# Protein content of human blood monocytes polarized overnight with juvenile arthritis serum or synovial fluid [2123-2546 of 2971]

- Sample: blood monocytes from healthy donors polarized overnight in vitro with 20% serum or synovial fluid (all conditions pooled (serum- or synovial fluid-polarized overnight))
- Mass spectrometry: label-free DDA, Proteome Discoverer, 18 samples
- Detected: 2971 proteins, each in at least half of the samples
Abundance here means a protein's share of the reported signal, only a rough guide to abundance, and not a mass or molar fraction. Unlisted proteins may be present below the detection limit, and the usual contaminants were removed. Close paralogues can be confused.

rank,gene,protein,abundance (ppm),found in
2123,ARFIP1,Arfaptin-1,16,18/18
2124,HLA-DQB1,"HLA class II histocompatibility antigen, DQ beta 1 chain",16,18/18
2125,MCMBP,Mini-chromosome maintenance complex-binding protein,16,18/18
2126,WDR37,WD repeat-containing protein 37,16,18/18
2127,COMMD5,COMM domain-containing protein 5,16,18/18
2128,GLS,"Glutaminase kidney isoform, mitochondrial",16,18/18
2129,P2RX4,P2X purinoceptor 4,16,18/18
2130,PGLYRP2,N-acetylmuramoyl-L-alanine amidase,16,18/18
2131,EIF2B1,Translation initiation factor eIF2B subunit alpha,16,18/18
2132,PPP1R2,Protein phosphatase inhibitor 2,16,18/18
2133,LHPP,Phospholysine phosphohistidine inorganic pyrophosphate phosphatase,16,18/18
2134,ABRAXAS2,BRISC complex subunit Abraxas 2,16,18/18
2135,RPS4Y1,"Small ribosomal subunit protein eS4, Y isoform 1",16,18/18
2136,C1S,Complement C1s subcomponent,16,18/18
2137,ATP6V0A1,V-type proton ATPase 116 kDa subunit a 1,16,18/18
2138,CNOT9,CCR4-NOT transcription complex subunit 9,16,17/18
2139,DFFA,DNA fragmentation factor subunit alpha,16,18/18
2140,PMM2,Phosphomannomutase 2,16,18/18
2141,ANO6,Anoctamin-6,16,18/18
2142,GIMAP7,GTPase IMAP family member 7,16,17/18
2143,AGPAT3,1-acyl-sn-glycerol-3-phosphate acyltransferase gamma,16,17/18
2144,PPIL1,Peptidyl-prolyl cis-trans isomerase-like 1,16,18/18
2145,LILRB4,Leukocyte immunoglobulin-like receptor subfamily B member 4,16,18/18
2146,HAGH,"Hydroxyacylglutathione hydrolase, mitochondrial",16,18/18
2147,SCAMP1,Secretory carrier-associated membrane protein 1,16,18/18
2148,CD59,CD59 glycoprotein,16,17/18
2149,TNS1,Tensin-1,16,18/18
2150,ARFGAP1,ADP-ribosylation factor GTPase-activating protein 1,16,18/18
2151,DNASE2,Deoxyribonuclease-2-alpha,16,18/18
2152,TM9SF2,Transmembrane 9 superfamily member 2,16,18/18
2153,RPS6KA1,Ribosomal protein S6 kinase alpha-1,16,18/18
2154,AP2S1,AP-2 complex subunit sigma,15,18/18
2155,CCDC6,Coiled-coil domain-containing protein 6,15,18/18
2156,MAGED2,Melanoma-associated antigen D2,15,18/18
2157,MMP1,Interstitial collagenase,15,18/18
2158,AGK,"Acylglycerol kinase, mitochondrial",15,18/18
2159,XPOT,Exportin-T,15,18/18
2160,FKBP8,Peptidyl-prolyl cis-trans isomerase FKBP8,15,18/18
2161,SRA1,Steroid receptor RNA activator 1,15,18/18
2162,RNF20,E3 ubiquitin-protein ligase BRE1A,15,18/18
2163,NDUFS8,"NADH dehydrogenase [ubiquinone] iron-sulfur protein 8, mitochondrial",15,18/18
2164,SRSF5,Serine/arginine-rich splicing factor 5,15,18/18
2165,TOMM40,Mitochondrial import receptor subunit TOM40 homolog,15,18/18
2166,TIGAR,"Fructose-2,6-bisphosphatase TIGAR",15,18/18
2167,ENOPH1,Enolase-phosphatase E1,15,18/18
2168,CSF1R,Macrophage colony-stimulating factor 1 receptor,15,17/18
2169,CRELD2,Protein disulfide isomerase CRELD2,15,18/18
2170,SRP19,Signal recognition particle 19 kDa protein,15,18/18
2171,PI4K2A,Phosphatidylinositol 4-kinase type 2-alpha,15,18/18
2172,ATXN3,Ataxin-3,15,18/18
2173,RTCA,RNA 3'-terminal phosphate cyclase,15,18/18
2174,TRIP12,E3 ubiquitin-protein ligase TRIP12,15,18/18
2175,APP,Amyloid-beta precursor protein,15,17/18
2176,BIRC6,Dual E2 ubiquitin-conjugating enzyme/E3 ubiquitin-protein ligase BIRC6,15,18/18
2177,RAD21,Double-strand-break repair protein rad21 homolog,15,18/18
2178,TP53BP1,TP53-binding protein 1,15,18/18
2179,CKB,Creatine kinase B-type,15,18/18
2180,SYPL1,Synaptophysin-like protein 1,15,18/18
2181,PAPOLA,Poly(A) polymerase alpha,15,18/18
2182,ABR,Active breakpoint cluster region-related protein,15,18/18
2183,FIP1L1,Pre-mRNA 3'-end-processing factor FIP1,15,18/18
2184,CRK,Adapter molecule crk,15,18/18
2185,CSNK2A2,Casein kinase II subunit alpha',15,18/18
2186,VPS25,Vacuolar protein-sorting-associated protein 25,15,18/18
2187,NCLN,BOS complex subunit NCLN,15,17/18
2188,SPTLC1,Serine palmitoyltransferase 1,14,18/18
2189,ENO2,Gamma-enolase,14,18/18
2190,RIN3,Ras and Rab interactor 3,14,18/18
2191,UBL4A,Ubiquitin-like protein 4A,14,18/18
2192,MT1X,Metallothionein-1X,14,18/18
2193,MAP4K4,Mitogen-activated protein kinase kinase kinase kinase 4,14,18/18
2194,GRK6,G protein-coupled receptor kinase 6,14,18/18
2195,CD300A,CMRF35-like molecule 8,14,18/18
2196,VAC14,Protein VAC14 homolog,14,18/18
2197,DYNLT1,Dynein light chain Tctex-type 1,14,18/18
2198,U2SURP,U2 snRNP-associated SURP motif-containing protein,14,18/18
2199,SCAMP3,Secretory carrier-associated membrane protein 3,14,18/18
2200,PLTP,Phospholipid transfer protein,14,11/18
2201,ILVBL,2-hydroxyacyl-CoA lyase 2,14,18/18
2202,PPIG,Peptidyl-prolyl cis-trans isomerase G,14,18/18
2203,IL4I1,L-amino-acid oxidase,14,16/18
2204,DCTN4,Dynactin subunit 4,14,17/18
2205,STAT6,Signal transducer and activator of transcription 6,14,18/18
2206,POFUT1,GDP-fucose protein O-fucosyltransferase 1,14,18/18
2207,RAB4B,Ras-related protein Rab-4B,14,18/18
2208,ASL,Argininosuccinate lyase,14,18/18
2209,RBM12,RNA-binding protein 12,14,17/18
2210,HIP1,Huntingtin-interacting protein 1,14,18/18
2211,NUBP2,Cytosolic Fe-S cluster assembly factor NUBP2,14,18/18
2212,DLGAP4,Disks large-associated protein 4,14,18/18
2213,TMF1,TATA element modulatory factor,14,18/18
2214,CHTOP,Chromatin target of PRMT1 protein,14,17/18
2215,RILPL2,RILP-like protein 2,14,18/18
2216,PARP14,Protein mono-ADP-ribosyltransferase PARP14,14,18/18
2217,RHOC,Rho-related GTP-binding protein RhoC,14,18/18
2218,BCCIP,BRCA2 and CDKN1A-interacting protein,14,15/18
2219,STAG2,Cohesin subunit SA-2,14,17/18
2220,TMED7,Transmembrane emp24 domain-containing protein 7,14,18/18
2221,NUP214,Nuclear pore complex protein Nup214,14,18/18
2222,MPDU1,Mannose-P-dolichol utilization defect 1 protein,14,18/18
2223,FDX1,"Adrenodoxin, mitochondrial",14,18/18
2224,FGD3,"FYVE, RhoGEF and PH domain-containing protein 3",14,18/18
2225,HSDL2,Hydroxysteroid dehydrogenase-like protein 2,14,18/18
2226,STAM2,Signal transducing adapter molecule 2,14,18/18
2227,REPS1,RalBP1-associated Eps domain-containing protein 1,14,18/18
2228,MFSD10,Major facilitator superfamily domain-containing protein 10,14,17/18
2229,SNAPIN,SNARE-associated protein Snapin,13,18/18
2230,RAVER1,Ribonucleoprotein PTB-binding 1,13,18/18
2231,RRP12,RRP12-like protein,13,18/18
2232,NDUFA10,"NADH dehydrogenase [ubiquinone] 1 alpha subcomplex subunit 10, mitochondrial",13,18/18
2233,YTHDF2,YTH domain-containing family protein 2,13,18/18
2234,BOD1L1,Biorientation of chromosomes in cell division protein 1-like 1,13,18/18
2235,RGCC,Regulator of cell cycle RGCC,13,18/18
2236,SNX17,Sorting nexin-17,13,17/18
2237,TIAL1,Nucleolysin TIAR,13,18/18
2238,THOP1,Thimet oligopeptidase,13,18/18
2239,MRE11,Double-strand break repair protein MRE11,13,18/18
2240,PLBD2,Putative phospholipase B-like 2,13,18/18
2241,FADD,FAS-associated death domain protein,13,17/18
2242,AGT,Angiotensinogen,13,17/18
2243,DDX18,ATP-dependent RNA helicase DDX18,13,17/18
2244,SAR1B,Small COPII coat GTPase SAR1B,13,18/18
2245,PRPSAP1,Phosphoribosyl pyrophosphate synthase-associated protein 1,13,17/18
2246,ARHGEF7,Rho guanine nucleotide exchange factor 7,13,18/18
2247,FPR1,fMet-Leu-Phe receptor,13,18/18
2248,TXNRD2,"Thioredoxin reductase 2, mitochondrial",13,18/18
2249,WASHC5,WASH complex subunit 5,13,18/18
2250,ZRANB2,Zinc finger Ran-binding domain-containing protein 2,13,18/18
2251,PPCS,Phosphopantothenate--cysteine ligase,13,17/18
2252,HLA-C,"HLA class I histocompatibility antigen, C alpha chain",13,18/18
2253,SYNE3,Nesprin-3,13,18/18
2254,ARMT1,Damage-control phosphatase ARMT1,13,15/18
2255,OAS2,2'-5'-oligoadenylate synthase 2,13,18/18
2256,LSM14A,Protein LSM14 homolog A,13,18/18
2257,A1BG,Alpha-1B-glycoprotein,13,16/18
2258,YY1,Transcriptional repressor protein YY1,13,18/18
2259,UBE2Z,Ubiquitin-conjugating enzyme E2 Z,13,18/18
2260,DUT,"Deoxyuridine 5'-triphosphate nucleotidohydrolase, mitochondrial",13,18/18
2261,CCL5,C-C motif chemokine 5,12,17/18
2262,FGD2,"FYVE, RhoGEF and PH domain-containing protein 2",12,17/18
2263,COPS9,COP9 signalosome complex subunit 9,12,17/18
2264,PPIL3,Peptidyl-prolyl cis-trans isomerase-like 3,12,17/18
2265,COPS5,COP9 signalosome complex subunit 5,12,18/18
2266,OCIAD1,OCIA domain-containing protein 1,12,17/18
2267,AMPD3,AMP deaminase 3,12,18/18
2268,FUCA1,Tissue alpha-L-fucosidase,12,18/18
2269,TRAP1,"Heat shock protein 75 kDa, mitochondrial",12,17/18
2270,TAX1BP3,Tax1-binding protein 3,12,18/18
2271,BUD31,Protein BUD31 homolog,12,18/18
2272,NCSTN,Nicastrin,12,18/18
2273,STX6,Syntaxin-6,12,18/18
2274,GOLGA3,Golgin subfamily A member 3,12,17/18
2275,PPP1R11,E3 ubiquitin-protein ligase PPP1R11,12,18/18
2276,USP10,Ubiquitin carboxyl-terminal hydrolase 10,12,18/18
2277,MGAT1,"Alpha-1,3-mannosyl-glycoprotein 2-beta-N-acetylglucosaminyltransferase",12,18/18
2278,BZW2,eIF5-mimic protein 1,12,18/18
2279,VPS37B,Vacuolar protein sorting-associated protein 37B,12,18/18
2280,OSBP,Oxysterol-binding protein 1,12,18/18
2281,PSMF1,Proteasome inhibitor PI31 subunit,12,18/18
2282,SSU72,RNA polymerase II subunit A C-terminal domain phosphatase SSU72,12,18/18
2283,SNF8,Vacuolar-sorting protein SNF8,12,18/18
2284,RABGGTA,Geranylgeranyl transferase type-2 subunit alpha,12,18/18
2285,IDH3B,"Isocitrate dehydrogenase [NAD] subunit beta, mitochondrial",12,18/18
2286,EIF4EBP2,Eukaryotic translation initiation factor 4E-binding protein 2,12,17/18
2287,TACC3,Transforming acidic coiled-coil-containing protein 3,12,18/18
2288,CLASP2,CLIP-associating protein 2,12,18/18
2289,NUDT16,U8 snoRNA-decapping enzyme,12,18/18
2290,WTAP,Pre-mRNA-splicing regulator WTAP,12,18/18
2291,MCFD2,Multiple coagulation factor deficiency protein 2,12,17/18
2292,NDUFA12,NADH dehydrogenase [ubiquinone] 1 alpha subcomplex subunit 12,12,18/18
2293,EEFSEC,Selenocysteine-specific elongation factor,12,18/18
2294,PDE5A,"cGMP-specific 3',5'-cyclic phosphodiesterase",12,18/18
2295,KPNA1,Importin subunit alpha-5,12,16/18
2296,WDR82,WD repeat-containing protein 82,12,18/18
2297,MOSPD2,Motile sperm domain-containing protein 2,12,18/18
2298,ADPRH,ADP-ribosylhydrolase ARH1,12,17/18
2299,NAA50,N-alpha-acetyltransferase 50,12,18/18
2300,GCLM,Glutamate--cysteine ligase regulatory subunit,12,18/18
2301,STXBP3,Syntaxin-binding protein 3,12,18/18
2302,TTC1,Tetratricopeptide repeat protein 1,12,18/18
2303,ADD3,Gamma-adducin,12,18/18
2304,MCU,"Calcium uniporter protein, mitochondrial",12,18/18
2305,ACTBL2,Beta-actin-like protein 2,11,18/18
2306,CD2BP2,CD2 antigen cytoplasmic tail-binding protein 2,11,18/18
2307,TBC1D2,TBC1 domain family member 2A,11,18/18
2308,LARP4B,La-related protein 4B,11,18/18
2309,ESAM,Endothelial cell-selective adhesion molecule,11,16/18
2310,ZFAND6,AN1-type zinc finger protein 6,11,17/18
2311,ZNF638,Zinc finger protein 638,11,18/18
2312,TIMM10,Mitochondrial import inner membrane translocase subunit Tim10,11,18/18
2313,SETD3,Actin-histidine N-methyltransferase,11,18/18
2314,CD84,SLAM family member 5,11,18/18
2315,CLPP,"ATP-dependent Clp protease proteolytic subunit, mitochondrial",11,16/18
2316,CXorf38,Uncharacterized protein CXorf38,11,18/18
2317,DPM3,Dolichol-phosphate mannosyltransferase subunit 3,11,18/18
2318,SPART,Spartin,11,17/18
2319,TACC1,Transforming acidic coiled-coil-containing protein 1,11,18/18
2320,LRCH4,Leucine-rich repeat and calponin homology domain-containing protein 4,11,18/18
2321,NDUFA8,NADH dehydrogenase [ubiquinone] 1 alpha subcomplex subunit 8,11,18/18
2322,RAB3GAP1,Rab3 GTPase-activating protein catalytic subunit,11,18/18
2323,CDS2,Phosphatidate cytidylyltransferase 2,11,18/18
2324,PDCL3,Phosducin-like protein 3,11,18/18
2325,TMEM30A,Cell cycle control protein 50A,11,18/18
2326,AK1,Adenylate kinase isoenzyme 1,11,18/18
2327,IARS2,"Isoleucine--tRNA ligase, mitochondrial",11,18/18
2328,PCBD1,Pterin-4-alpha-carbinolamine dehydratase,11,18/18
2329,VPS16,Vacuolar protein sorting-associated protein 16 homolog,11,18/18
2330,PDLIM2,PDZ and LIM domain protein 2,11,16/18
2331,SLC43A2,Large neutral amino acids transporter small subunit 4,11,18/18
2332,AUP1,Lipid droplet-regulating VLDL assembly factor AUP1,11,18/18
2333,ACP2,Lysosomal acid phosphatase,11,18/18
2334,RAB6B,Ras-related protein Rab-6B,11,18/18
2335,DDX41,Probable ATP-dependent RNA helicase DDX41,11,18/18
2336,GYS1,"Glycogen [starch] synthase, muscle",11,18/18
2337,EMC2,ER membrane protein complex subunit 2,11,18/18
2338,LUM,Lumican,11,18/18
2339,C1QC,Complement C1q subcomponent subunit C,11,18/18
2340,SMU1,WD40 repeat-containing protein SMU1,11,18/18
2341,DNM2,Dynamin-2,11,17/18
2342,NDRG3,Protein NDRG3,11,18/18
2343,DAD1,Dolichyl-diphosphooligosaccharide--protein glycosyltransferase subunit DAD1,11,18/18
2344,ZNF706,Zinc finger protein 706,11,18/18
2345,PRKAR2B,cAMP-dependent protein kinase type II-beta regulatory subunit,11,18/18
2346,OSBPL11,Oxysterol-binding protein-related protein 11,11,18/18
2347,POLDIP3,Polymerase delta-interacting protein 3,11,18/18
2348,NUP98,Nuclear pore complex protein Nup98-Nup96,11,18/18
2349,GCH1,GTP cyclohydrolase 1,11,18/18
2350,CTNNA1,Catenin alpha-1,11,18/18
2351,TRAPPC6B,Trafficking protein particle complex subunit 6B,11,18/18
2352,APOL2,Apolipoprotein L2,11,16/18
2353,PUM2,Pumilio homolog 2,11,17/18
2354,PMVK,Phosphomevalonate kinase,11,16/18
2355,MMP9,Matrix metalloproteinase-9,11,10/18
2356,STAT5B,Signal transducer and activator of transcription 5B,10,18/18
2357,MRI1,Methylthioribose-1-phosphate isomerase,10,18/18
2358,TIMM8B,Mitochondrial import inner membrane translocase subunit Tim8 B,10,17/18
2359,GOLGA5,Golgin subfamily A member 5,10,18/18
2360,NIF3L1,NIF3-like protein 1,10,16/18
2361,RAP2B,Ras-related protein Rap-2b,10,18/18
2362,ERC1,ELKS/Rab6-interacting/CAST family member 1,10,18/18
2363,NUP153,Nuclear pore complex protein Nup153,10,18/18
2364,SCYL2,SCY1-like protein 2,10,18/18
2365,NOP2,28S rRNA (cytosine(4447)-C(5))-methyltransferase,10,18/18
2366,SPECC1,Cytospin-B,10,18/18
2367,GATAD2A,Transcriptional repressor p66-alpha,10,18/18
2368,VNN2,Pantetheine hydrolase VNN2,10,17/18
2369,CD300E,CMRF35-like molecule 2,10,17/18
2370,DUSP23,Dual specificity protein phosphatase 23,10,18/18
2371,COMMD6,COMM domain-containing protein 6,10,18/18
2372,NDUFA7,NADH dehydrogenase [ubiquinone] 1 alpha subcomplex subunit 7,10,17/18
2373,DDI2,Protein DDI1 homolog 2,10,16/18
2374,CNOT3,CCR4-NOT transcription complex subunit 3,10,18/18
2375,AK4,"Adenylate kinase 4, mitochondrial",10,18/18
2376,CLPB,Mitochondrial disaggregase,10,18/18
2377,MBP,Myelin basic protein,10,18/18
2378,DNAJB6,DnaJ homolog subfamily B member 6,10,18/18
2379,SMARCD2,SWI/SNF-related matrix-associated actin-dependent regulator of chromatin subfamily D member 2,10,17/18
2380,TRMT1L,tRNA (guanine(27)-N(2))-dimethyltransferase,10,11/18
2381,SEC24D,Protein transport protein Sec24D,10,18/18
2382,SRSF11,Serine/arginine-rich splicing factor 11,10,18/18
2383,DMXL2,DmX-like protein 2,9.9,18/18
2384,RBBP7,Histone-binding protein RBBP7,9.9,17/18
2385,TFEB,Transcription factor EB,9.9,18/18
2386,SAFB2,Scaffold attachment factor B2,9.9,18/18
2387,TIPRL,TIP41-like protein,9.9,18/18
2388,ZFYVE16,Zinc finger FYVE domain-containing protein 16,9.9,15/18
2389,RAPGEF1,Rap guanine nucleotide exchange factor 1,9.9,18/18
2390,COQ9,"Ubiquinone biosynthesis protein COQ9, mitochondrial",9.8,18/18
2391,SIGLEC7,Sialic acid-binding Ig-like lectin 7,9.8,18/18
2392,IKBKB,Inhibitor of nuclear factor kappa-B kinase subunit beta,9.8,18/18
2393,DAB2,Disabled homolog 2,9.8,17/18
2394,MAPKAPK2,MAP kinase-activated protein kinase 2,9.8,18/18
2395,CUL3,Cullin-3,9.8,18/18
2396,NT5C2,Cytosolic purine 5'-nucleotidase,9.8,17/18
2397,ZC3H11A,Zinc finger CCCH domain-containing protein 11A,9.8,18/18
2398,LRBA,Lipopolysaccharide-responsive and beige-like anchor protein,9.8,17/18
2399,PITHD1,PITH domain-containing protein 1,9.8,17/18
2400,SYTL4,Synaptotagmin-like protein 4,9.7,16/18
2401,EMC7,Endoplasmic reticulum membrane protein complex subunit 7,9.7,17/18
2402,SEC63,Translocation protein SEC63 homolog,9.7,18/18
2403,NUDT3,Diphosphoinositol polyphosphate phosphohydrolase 1,9.7,18/18
2404,POLR2B,DNA-directed RNA polymerase II subunit RPB2,9.7,16/18
2405,SAA1,Serum amyloid A-1 protein,9.7,12/18
2406,ILKAP,Integrin-linked kinase-associated serine/threonine phosphatase 2C,9.7,18/18
2407,LSM1,U6 snRNA-associated Sm-like protein LSm1,9.7,18/18
2408,HDHD2,Haloacid dehalogenase-like hydrolase domain-containing protein 2,9.6,18/18
2409,ATP2B1,Plasma membrane calcium-transporting ATPase 1,9.6,18/18
2410,COMMD8,COMM domain-containing protein 8,9.6,17/18
2411,TPMT,Thiopurine S-methyltransferase,9.6,18/18
2412,NRBF2,Nuclear receptor-binding factor 2,9.6,18/18
2413,TJP2,Tight junction protein 2,9.5,13/18
2414,CPSF2,Cleavage and polyadenylation specificity factor subunit 2,9.5,18/18
2415,SEC24B,Protein transport protein Sec24B,9.5,17/18
2416,PES1,Pescadillo homolog,9.5,18/18
2417,TMEM165,Putative divalent cation/proton antiporter TMEM165,9.5,17/18
2418,WDFY1,WD repeat and FYVE domain-containing protein 1,9.5,18/18
2419,PIN4,Peptidyl-prolyl cis-trans isomerase NIMA-interacting 4,9.5,15/18
2420,RGS18,Regulator of G-protein signaling 18,9.5,18/18
2421,ISY1,Pre-mRNA-splicing factor ISY1 homolog,9.4,18/18
2422,TMBIM1,Protein lifeguard 3,9.4,15/18
2423,MST1L,Putative macrophage stimulating 1-like protein,9.3,18/18
2424,TCEAL3,Transcription elongation factor A protein-like 3,9.3,18/18
2425,SLC30A7,Zinc transporter 7,9.3,17/18
2426,MRPL46,Large ribosomal subunit protein mL46,9.2,18/18
2427,SOAT1,Sterol O-acyltransferase 1,9.2,18/18
2428,NDUFA3,NADH dehydrogenase [ubiquinone] 1 alpha subcomplex subunit 3,9.2,17/18
2429,PRPS1,Ribose-phosphate pyrophosphokinase 1,9.2,18/18
2430,POLR2D,DNA-directed RNA polymerase II subunit RPB4,9.2,18/18
2431,DPM1,Dolichol-phosphate mannosyltransferase subunit 1,9.2,17/18
2432,CD180,CD180 antigen,9.1,16/18
2433,ANXA3,Annexin A3,9.1,17/18
2434,BCL7C,B-cell CLL/lymphoma 7 protein family member C,9.1,16/18
2435,BLOC1S2,Biogenesis of lysosome-related organelles complex 1 subunit 2,9.1,15/18
2436,MAPK3,Mitogen-activated protein kinase 3,9.1,16/18
2437,CHID1,Chitinase domain-containing protein 1,9,18/18
2438,GAPVD1,GTPase-activating protein and VPS9 domain-containing protein 1,9,18/18
2439,SNX9,Sorting nexin-9,9,18/18
2440,TPPP3,Tubulin polymerization-promoting protein family member 3,9,17/18
2441,RBM22,Pre-mRNA-splicing factor RBM22,8.9,18/18
2442,ALCAM,CD166 antigen,8.9,17/18
2443,GBP5,Guanylate-binding protein 5,8.9,17/18
2444,DTD1,D-aminoacyl-tRNA deacylase 1,8.9,18/18
2445,UBE3A,Ubiquitin-protein ligase E3A,8.8,17/18
2446,CCDC88A,Girdin,8.8,18/18
2447,ARFGEF1,Brefeldin A-inhibited guanine nucleotide-exchange protein 1,8.8,18/18
2448,UBE2E1,Ubiquitin-conjugating enzyme E2 E1,8.8,18/18
2449,UAP1L1,UDP-N-acetylhexosamine pyrophosphorylase-like protein 1,8.7,18/18
2450,ALDH6A1,"Methylmalonate-semialdehyde/malonate-semialdehyde dehydrogenase [acylating], mitochondrial",8.7,16/18
2451,GAR1,H/ACA ribonucleoprotein complex subunit 1,8.7,18/18
2452,HIBCH,"3-hydroxyisobutyryl-CoA hydrolase, mitochondrial",8.7,17/18
2453,ZFR,Zinc finger RNA-binding protein,8.7,17/18
2454,ABHD12,Lysophosphatidylserine lipase ABHD12,8.7,18/18
2455,DOCK11,Dedicator of cytokinesis protein 11,8.6,18/18
2456,LAGE3,EKC/KEOPS complex subunit LAGE3,8.6,18/18
2457,NIT1,Deaminated glutathione amidase,8.6,15/18
2458,OSGEP,tRNA N6-adenosine threonylcarbamoyltransferase,8.6,18/18
2459,PRPF4,U4/U6 small nuclear ribonucleoprotein Prp4,8.6,18/18
2460,CMTM6,CKLF-like MARVEL transmembrane domain-containing protein 6,8.6,18/18
2461,UNC93B1,Protein unc-93 homolog B1,8.5,17/18
2462,PPIE,Peptidyl-prolyl cis-trans isomerase E,8.5,16/18
2463,IGFBP3,Insulin-like growth factor-binding protein 3,8.5,17/18
2464,PRKCA,Protein kinase C alpha type,8.4,17/18
2465,SLC12A9,Solute carrier family 12 member 9,8.4,16/18
2466,MTHFD2,"Bifunctional methylenetetrahydrofolate dehydrogenase/cyclohydrolase, mitochondrial",8.4,17/18
2467,STX8,Syntaxin-8,8.4,18/18
2468,COMMD7,COMM domain-containing protein 7,8.4,16/18
2469,NELFB,Negative elongation factor B,8.4,17/18
2470,LILRB3,Leukocyte immunoglobulin-like receptor subfamily B member 3,8.4,18/18
2471,ATP2C1,Calcium-transporting ATPase type 2C member 1,8.4,18/18
2472,LY6G6F,Lymphocyte antigen 6 complex locus protein G6f,8.3,18/18
2473,BAG1,BAG family molecular chaperone regulator 1,8.3,17/18
2474,SMNDC1,Survival of motor neuron-related-splicing factor 30,8.3,17/18
2475,AGO1,Protein argonaute-1,8.3,18/18
2476,SMAD2,Mothers against decapentaplegic homolog 2,8.3,18/18
2477,BACH1,Transcription regulator protein BACH1,8.3,18/18
2478,COPS7B,COP9 signalosome complex subunit 7b,8.3,18/18
2479,COMMD2,COMM domain-containing protein 2,8.3,18/18
2480,PQBP1,Polyglutamine-binding protein 1,8.2,17/18
2481,MAOB,Amine oxidase [flavin-containing] B,8.2,17/18
2482,EMC1,ER membrane protein complex subunit 1,8.2,18/18
2483,BRCC3,Lys-63-specific deubiquitinase BRCC36,8.2,17/18
2484,DTX3L,E3 ubiquitin-protein ligase DTX3L,8.2,17/18
2485,RRAGC,Ras-related GTP-binding protein C,8.1,18/18
2486,STAM,Signal transducing adapter molecule 1,8.1,16/18
2487,NUDT1,Oxidized purine nucleoside triphosphate hydrolase,8.1,17/18
2488,ARMC8,Armadillo repeat-containing protein 8,8.1,17/18
2489,GPKOW,G-patch domain and KOW motifs-containing protein,8.1,18/18
2490,NCK1,SH2/SH3 adapter protein NCK1,8.1,18/18
2491,TMED8,Protein TMED8,8.1,17/18
2492,IKBIP,Inhibitor of nuclear factor kappa-B kinase-interacting protein,8.1,18/18
2493,TBC1D13,TBC1 domain family member 13,8.1,15/18
2494,SMARCB1,SWI/SNF-related matrix-associated actin-dependent regulator of chromatin subfamily B member 1,8,18/18
2495,P0DOX7,Immunoglobulin kappa light chain,8,17/18
2496,SHMT1,"Serine hydroxymethyltransferase, cytosolic",8,17/18
2497,NPEPL1,Probable aminopeptidase NPEPL1,8,18/18
2498,RAP1GAP2,Rap1 GTPase-activating protein 2,7.9,18/18
2499,COMP,Cartilage oligomeric matrix protein,7.9,14/18
2500,MRPL44,Large ribosomal subunit protein mL44,7.9,18/18
2501,PDXDC1,Pyridoxal-dependent decarboxylase domain-containing protein 1,7.9,15/18
2502,GIMAP5,GTPase IMAP family member 5,7.9,16/18
2503,PEX19,Peroxisomal biogenesis factor 19,7.8,18/18
2504,GOLGB1,Golgin subfamily B member 1,7.8,18/18
2505,SLC2A6,"Solute carrier family 2, facilitated glucose transporter member 6",7.8,17/18
2506,PCTP,Phosphatidylcholine transfer protein,7.7,16/18
2507,GOLT1B,Vesicle transport protein GOT1B,7.7,17/18
2508,BABAM2,BRISC and BRCA1-A complex member 2,7.7,18/18
2509,NDUFS7,"NADH dehydrogenase [ubiquinone] iron-sulfur protein 7, mitochondrial",7.7,18/18
2510,EXOSC6,Exosome complex component MTR3,7.7,18/18
2511,ETFDH,"Electron transfer flavoprotein-ubiquinone oxidoreductase, mitochondrial",7.7,18/18
2512,COMMD1,COMM domain-containing protein 1,7.7,17/18
2513,SH3GLB2,Endophilin-B2,7.7,18/18
2514,CRYZL1,Quinone oxidoreductase-like protein 1,7.7,17/18
2515,SNTB1,Beta-1-syntrophin,7.7,17/18
2516,HPR,Haptoglobin-related protein,7.6,16/18
2517,EIF2B3,Translation initiation factor eIF2B subunit gamma,7.6,17/18
2518,TPRKB,EKC/KEOPS complex subunit TPRKB,7.6,17/18
2519,PPP1CC,Serine/threonine-protein phosphatase PP1-gamma catalytic subunit,7.5,17/18
2520,MOB3A,MOB kinase activator 3A,7.5,18/18
2521,C11orf54,Ester hydrolase C11orf54,7.5,18/18
2522,GPNMB,Transmembrane glycoprotein NMB,7.5,11/18
2523,BCAS2,Pre-mRNA-splicing factor SPF27,7.5,17/18
2524,RBM5,RNA-binding protein 5,7.5,18/18
2525,SPG21,Maspardin,7.5,18/18
2526,PITRM1,"Presequence protease, mitochondrial",7.5,18/18
2527,GSTM2,Glutathione S-transferase Mu 2,7.5,18/18
2528,SERINC1,Serine incorporator 1,7.4,18/18
2529,RAP1A,Ras-related protein Rap-1A,7.4,17/18
2530,PIK3CD,"Phosphatidylinositol 4,5-bisphosphate 3-kinase catalytic subunit delta isoform",7.4,17/18
2531,RBM15,RNA-binding protein 15,7.4,18/18
2532,GGA1,ADP-ribosylation factor-binding protein GGA1,7.4,18/18
2533,SUPT5H,Transcription elongation factor SPT5,7.4,18/18
2534,TRMT112,Multifunctional methyltransferase subunit TRM112-like protein,7.3,18/18
2535,GOSR2,Golgi SNAP receptor complex member 2,7.3,18/18
2536,PPP1R8,Nuclear inhibitor of protein phosphatase 1,7.3,18/18
2537,FN3KRP,Ketosamine-3-kinase,7.3,14/18
2538,PPP1R14A,Protein phosphatase 1 regulatory subunit 14A,7.3,18/18
2539,MFF,Mitochondrial fission factor,7.3,13/18
2540,COPS6,COP9 signalosome complex subunit 6,7.2,15/18
2541,CNP,"2',3'-cyclic-nucleotide 3'-phosphodiesterase",7.2,17/18
2542,FCGR1A,High affinity immunoglobulin gamma Fc receptor I,7.2,16/18
2543,PPP2R5D,Serine/threonine-protein phosphatase 2A 56 kDa regulatory subunit delta isoform,7.2,17/18
2544,GALM,Galactose mutarotase,7.2,16/18
2545,PMPCB,Mitochondrial-processing peptidase subunit beta,7.2,18/18
2546,ADAM9,Disintegrin and metalloproteinase domain-containing protein 9,7.2,18/18